Proteins captured with EdU-labelled DNA from human cultured cells: 1 µM EdU versus unlabelled control

Cells were given 1 µM of the thymidine analogue EdU for 18 h so that it entered replicating DNA. After crosslinking and click coupling to biotin azide, the chromatin was pulled down with streptavidin. Cells not exposed to EdU provide the background for non-specific bead binding.

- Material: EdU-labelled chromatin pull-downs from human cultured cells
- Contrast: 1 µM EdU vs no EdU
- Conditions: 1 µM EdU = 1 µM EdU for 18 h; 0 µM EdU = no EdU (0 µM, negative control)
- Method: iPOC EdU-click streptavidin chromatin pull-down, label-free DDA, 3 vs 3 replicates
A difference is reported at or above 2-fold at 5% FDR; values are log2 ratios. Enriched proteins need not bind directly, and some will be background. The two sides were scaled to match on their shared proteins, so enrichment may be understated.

Of 167 proteins tested, 40 were enriched.

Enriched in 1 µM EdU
Histone H1.3 (H1-3): +4.2, 3/3 agree; Ribosome-binding protein 1 (RRBP1): +3.6, 3/3 agree; Proliferation marker protein Ki-67 (MKI67): +3.0, 3/3 agree; Histone H1.5 (H1-5): +2.5, 3/3 agree; Histone H1.0 (H1-0): +2.2, 3/3 agree; Histone H1.2 (H1-2): +2.1, 3/3 agree; Histone H1.4 (H1-4): +2.0, 3/3 agree; Heterogeneous nuclear ribonucleoprotein U (HNRNPU): +1.8, 3/3 agree; Splicing factor U2AF 65 kDa subunit (U2AF2): +1.7, 3/3 agree; 28 kDa heat- and acid-stable phosphoprotein (PDAP1): +1.6, 3/3 agree; Transcription intermediary factor 1-beta (TRIM28): +1.4, 3/3 agree; Nuclear mitotic apparatus protein 1 (NUMA1): +1.4, 3/3 agree; Heterogeneous nuclear ribonucleoprotein A3 (HNRNPA3): +1.3, 3/3 agree; U1 small nuclear ribonucleoprotein 70 kDa (SNRNP70): +1.2, 3/3 agree; Heterogeneous nuclear ribonucleoprotein M (HNRNPM): +1.2, 3/3 agree.
Non-histone chromosomal protein HMG-17 (HMGN2): +1.2, 3/3 agree; Polyadenylate-binding protein 2 (PABPN1): +1.1, 3/3 agree; Ribosomal L1 domain-containing protein 1 (RSL1D1): +1.1, 3/3 agree; Pre-mRNA-processing factor 40 homolog A (PRPF40A): +1.1, 3/3 agree.

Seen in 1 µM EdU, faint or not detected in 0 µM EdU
Non-histone chromosomal protein HMG-14 (HMGN1): 3/3 replicates; Nuclear ubiquitous casein and cyclin-dependent kinase substrate 1 (NUCKS1): 3/3 replicates; Mediator of DNA damage checkpoint protein 1 (MDC1): 3/3 replicates; Histone H1.10 (H1-10): 3/3 replicates; ATP-dependent RNA helicase DDX42 (DDX42): 3/3 replicates; Nucleolar and coiled-body phosphoprotein 1 (NOLC1): 3/3 replicates; Small ribosomal subunit protein uS10 (RPS20): 3/3 replicates; Large ribosomal subunit protein uL23 (RPL23A): 3/3 replicates; Small ribosomal subunit protein eS21 (RPS21): 3/3 replicates; Large ribosomal subunit protein eL24 (RPL24): 3/3 replicates; Proliferation-associated protein 2G4 (PA2G4): 3/3 replicates; 28S rRNA (cytosine(4447)-C(5))-methyltransferase (NOP2): 3/3 replicates; FACT complex subunit SPT16 (SUPT16H): 3/3 replicates; Heterochromatin protein 1-binding protein 3 (HP1BP3): 3/3 replicates; Tubulin beta chain (TUBB): 3/3 replicates; DNA mismatch repair protein Msh6 (MSH6): 3/3 replicates; Elongation factor 1-alpha 1 (EEF1A1/EEF1A1P5): 3/3 replicates; Ataxin-2-like protein (ATXN2L): 3/3 replicates; Sister chromatid cohesion protein PDS5 homolog B (PDS5B): 3/3 replicates; Sterile alpha motif domain-containing protein 1 (SAMD1): 3/3 replicates; Eukaryotic translation initiation factor 2 subunit 1 (EIF2S1): 3/3 replicates.

Six linker histone H1 variants are enriched, together with Ki-67, HMGN1/2, the FACT subunit SPT16 and the cohesin regulator PDS5B. Nucleolar proteins such as NOLC1, NOP2 and RSL1D1 also appear. The strong enrichment of the ER membrane protein RRBP1 most likely reflects non-specific carryover.